ARL10 ADP-ribosylation factor-like protein 10 in Homo sapiens [Q8N8L6]

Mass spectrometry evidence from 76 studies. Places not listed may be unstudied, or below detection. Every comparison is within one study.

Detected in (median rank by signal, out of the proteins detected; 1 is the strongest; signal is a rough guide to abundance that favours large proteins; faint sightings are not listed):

IMR-90 cells — #2500 of 7500 (1 study)
iPSC-derived dopaminergic neurons — #2900 of 8800 (1 study)
iPSC-derived cortical neurons — #2100 of 4600 (1 study)
blastocyst — #2500 of 5800 (1 study)
iPSC-derived astrocytes — #2600 of 6000 (2 studies, 2500 to 2800)
MEL202 R625G-DEG cells — #3100 of 7900 (1 study)
cortical organoids — #3000 of 6100 (1 study)
temporal cortex — #2700 of 4300 (1 study)
BE(2)-C cells — #3600 of 7400 (1 study)
pancreatic cancer cells — #2700 of 4000 (1 study)
iPSC-derived neurons — #3500 of 6900 (3 studies, 1500 to 3900)
proximal tubular epithelial cells — #3700 of 6400 (1 study)
HEK293T cells — #4300 of 8100 (4 studies, 2200 to 6000)
granulosa cells — #3700 of 5700 (1 study)
HEK293 cells — #4600 of 8700 (3 studies, 3800 to 5800)
iPSC-derived endothelial cells — #4000 of 6700 (1 study)
neural stem cells — #4500 of 8400 (2 studies, 3000 to 6100)
induced neurons — #4400 of 7800 (2 studies, 4000 to 4800)
A673 cells — #3900 of 6300 (1 study)
differentiated neural progenitor cells — #3900 of 5900 (1 study)
SH-SY5Y cells — #4700 of 8400 (9 studies, middle half 4400 to 4900)
iPSC-derived neuronal cells — #4500 of 7600 (1 study)
prefrontal cortex — #4900 of 8500 (1 study)
CD4+ T cells — #4600 of 7700 (1 study)
telencephalic organoids — #4100 of 5900 (1 study)
Merkel cell carcinoma xenograft tumor (Homo sapiens with Mus musculus) — #5500 of 11000 (1 study)
SK-N-BE(2) cells — #4400 of 6600 (2 studies, 3800 to 5100)
cardiac endothelial cells — #5100 of 8400 (1 study)
medulloblastoma — #5100 of 8200 (1 study)
medulloblastoma tumor — #5100 of 8300 (1 study)
lentoid bodies — #5300 of 8700 (1 study)
KCNR cells — #5300 of 8700 (1 study)
lung endothelial cells — #5300 of 8500 (1 study)
kidney endothelial cells — #5300 of 8500 (1 study)
iPSC-derived neural cells — #5300 of 8300 (1 study)
Mast97 cells — #5500 of 8700 (1 study)
liver endothelial cells — #5500 of 8400 (1 study)
brain endothelial cells — #5600 of 8500 (1 study)
endothelial colony forming cells — #5500 of 8300 (1 study)
hippocampal graft (Homo sapiens with Mus musculus) — #5300 of 7600 (1 study)
blood outgrowth endothelial cells — #5600 of 8300 (1 study)
MAST109 cells — #5800 of 8700 (1 study)
aortic endothelial cells — #5700 of 8600 (1 study)
HUVEC — #5900 of 8900 (2 studies, 5400 to 6500)
PSN1 cells — #6200 of 8900 (1 study)

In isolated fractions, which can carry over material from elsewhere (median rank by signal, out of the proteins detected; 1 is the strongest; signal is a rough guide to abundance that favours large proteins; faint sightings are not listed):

neuroblastoma xenograft, plasma membrane — #630 of 4300 (1 study)

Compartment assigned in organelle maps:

mitochondrion — NCI-H1975 cells, Flp-In 293 cells, U2OS cells, HEK293 cells, iNeurons
mitochondrial membrane — HCC827 cells

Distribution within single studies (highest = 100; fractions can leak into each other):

HCC1143 cells 100, SUM149PT cells 69, MDA-MB-157 cells 68, HCC1419 cells 59, down to T47D cells 21
COG-LL-402h cells 100, MOLT-14 cells 96, COG-LL-355h cells 86, Kasumi-2 cells 77, down to A3 cells 10

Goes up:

adrenocortical tumour vs normal adrenal tissue [adrenal gland tissue from children]: 2.1× (n=32)
STBD1 siRNA knockdown vs control siRNA [human clear cell renal cell carcinoma (ccRCC) cell line cells]: 3.5× (n=3)
cortical organoids (IDMA medium) vs undifferentiated iPSCs [10-week cortical organoids differentiated from human induced pluripotent stem cells vs human induced pluripotent stem cells (UCLiOO017-A-1 line)]: quantified only in IDMA organoid (n=3)
cortical organoids (BrainPhys medium) vs undifferentiated iPSCs [10-week cortical organoids differentiated from human induced pluripotent stem cells vs human induced pluripotent stem cells (UCLiOO017-A-1 line)]: quantified only in BrainPhys organoid (n=3)
embryoid body differentiation vs undifferentiated stem cells [embryoid bodies differentiated from human H9 embryonic stem cells vs human H9 embryonic stem cells]: 1.5× (n=3)
YRDC knockdown vs control knockdown, both in high threonine medium [human GSC456 glioblastoma stem cells]: 1.5× (n=4)
hypoxia (1% O2, 1 week) vs normoxia (21% O2) [human HEK293 wild-type cells]: 2.4× (n=3)
doxycycline-induced SPG7 E409Q vs uninduced (DMSO) [human HEK cells with inducible His-tagged SPG7]: 2.5× (n=5)
chronic heat stress 39 °C for 1 day vs 37 °C, wild type [human HEK293T cells]: 1.6× (n=3)
chronic heat stress 39 °C for 1 day vs 37 °C, Hsp90β knockout [human HEK293T cells]: 1.8× (n=3)
chronic heat stress 39 °C for 4 days vs 37 °C, Hsp90β knockout [human HEK293T cells]: 2× (n=3)
narciclasine (24 h) vs DMSO [human HMC3 microglial cells]: 1.5× (n=3)
Torin2 (24 h) vs DMSO [human HMC3 microglial cells]: 1.9× (n=3)
Ngn2-induced neurons (18 days) vs hiPSCs [human hiPSC-derived Ngn2-induced neurons vs human hiPSCs]: quantified only in iN neurons (n=2)
day 4 vs day 0 of neuronal differentiation [H9 human embryonic stem cells differentiating into induced neurons by NGN2 induction]: 1.4× (n=2)
day 6 vs day 0 of neuronal differentiation [H9 human embryonic stem cells differentiating into induced neurons by NGN2 induction]: 1.9× (n=2)
day 8 vs day 0 of neuronal differentiation [H9 human embryonic stem cells differentiating into induced neurons by NGN2 induction]: 2.4× (n=2)
day 10 vs day 0 of neuronal differentiation [H9 human embryonic stem cells differentiating into induced neurons by NGN2 induction]: 2.6× (n=2)
day 12 vs day 0 of neuronal differentiation [H9 human embryonic stem cells differentiating into induced neurons by NGN2 induction]: 2.9× (n=2)
day 7 of neuronal induction vs undifferentiated iPSCs [human iPSC-derived cells carrying doxycycline-inducible NGN2, cultured feeder-free]: quantified only in Day 7 neurons (n=3)
day 14 of neuronal induction vs undifferentiated iPSCs [human iPSC-derived cells carrying doxycycline-inducible NGN2, cultured feeder-free]: quantified only in Day 14 neurons (n=3)
iPSC-derived endothelial cells (day 21) vs undifferentiated iPSCs [human iPSC-derived endothelial cells vs human induced pluripotent stem cells]: 2.6× (n=3)
day 7 of neuronal differentiation vs undifferentiated iPSCs [human KOLF2.1J iPSCs differentiated into neurons in culture]: quantified only in day 7 (n=5)
day 10 of neuronal differentiation vs undifferentiated iPSCs [human KOLF2.1J iPSCs differentiated into neurons in culture]: quantified only in day 10 (n=5)
day 14 of neuronal differentiation vs undifferentiated iPSCs [human KOLF2.1J iPSCs differentiated into neurons in culture]: quantified only in day 14 (n=5)
day 21 of neuronal differentiation vs undifferentiated iPSCs [human KOLF2.1J iPSCs differentiated into neurons in culture]: quantified only in day 21 (n=5)
day 28 of neuronal differentiation vs undifferentiated iPSCs [human KOLF2.1J iPSCs differentiated into neurons in culture]: quantified only in day 28 (n=5)
erdafitinib-resistant vs parental [human JMSU1 bladder cancer cells]: 1.8× (n=3)
DOT1L inhibitor plus EZH2 inhibitor vs DMSO [human OCI-Ly18 diffuse large B cell lymphoma cells]: 1.7× (n=4)
differentiated vs undifferentiated, wild type [human SH-SY5Y neuroblastoma cells]: 2.5× (n=3)
FT671 vs DMSO, undifferentiated [human SH-SY5Y neuroblastoma cells]: 1.7× (n=3)
retinoic acid in 10% FBS for 6 days vs undifferentiated [human SH-SY5Y neuroblastoma cells]: 2.5× (n=3)
retinoic acid then retinoic acid plus TPA in 3% FBS for 6 days vs undifferentiated [human SH-SY5Y neuroblastoma cells]: 2× (n=3)
differentiation for 10 days vs undifferentiated, wild type [human SH-SY5Y neuroblastoma cells]: 1.9× (n=3)
day 90 vs day 60 [intact dorsal forebrain-enriched telencephalic organoids grown from human H9 embryonic stem cells]: 1.4× (n=3)

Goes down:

ancestral SARS-CoV-2 (7 days) vs UV-inactivated ancestral virus [human Calu-3 lung adenocarcinoma cells]: 1.4× (n=3)
alpha variant SARS-CoV-2 (7 days) vs not infected [human Calu-3 lung adenocarcinoma cells]: 1.4× (n=3)

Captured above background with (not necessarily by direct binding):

FLAG-TOM20 pull-down vs control pull-down [anti-FLAG pull-downs of mitochondria from human HEK293 Flp-In T-REx cells]: 9.1× (n=4)
TOMM22-FLAG pull-down vs empty vector pull-down, both after tBu-PhoX crosslinking [anti-FLAG pull-downs from mitochondria of human HEK293T cells]: quantified only in TOMM22-FLAG crosslinked (n=5)
AFG3L2-His pull-down vs cells without His-tagged bait [anti-His pull-downs from human HEK293T Flp-In T-REx cells after DSP cross-linking and digitonin lysis]: 2.5× (n=4)